# RPS12, Small ribosomal subunit protein eS12, Plasmodium falciparum

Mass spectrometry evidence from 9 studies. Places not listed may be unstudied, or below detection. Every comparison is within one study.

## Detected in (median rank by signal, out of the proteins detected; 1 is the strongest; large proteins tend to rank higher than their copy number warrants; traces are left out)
  asexual blood stage (Plasmodium falciparum with Homo sapiens) [rank 72 of 5900 (1 study)]
  stage V gametocytes [rank 140 of 2300 (1 study)]
  gametocytes [rank 190 of 3300 (2 studies, 180 to 190)]
  cultured cells [rank 260 of 3800 (2 studies, 79 to 440)]
  ookinetes [rank 390 of 1400 (1 study)]

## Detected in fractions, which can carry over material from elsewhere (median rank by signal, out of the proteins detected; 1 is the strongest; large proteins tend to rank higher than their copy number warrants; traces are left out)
  gametocytes, 35-45% sucrose fraction [rank 290 of 1700 (1 study)]
  gametocytes, 45-60% sucrose fraction [rank 290 of 1700 (1 study)]
  gametocytes, 25-35% sucrose fraction [rank 370 of 1600 (1 study)]

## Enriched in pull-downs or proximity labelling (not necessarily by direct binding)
  probe 1590 pull-down vs DMSO control, in probe pull-downs from saponin-freed Plasmodium falciparum 3D7 blood-stage parasites: quantified only in probe 1590 (n=3)
  PfAP2-P-3HA pull-down vs control pull-down, in anti-HA immunoprecipitates from Plasmodium falciparum DiCre clone II3 parasites in human erythrocytes at 16 h post-invasion: 4.6× (n=3)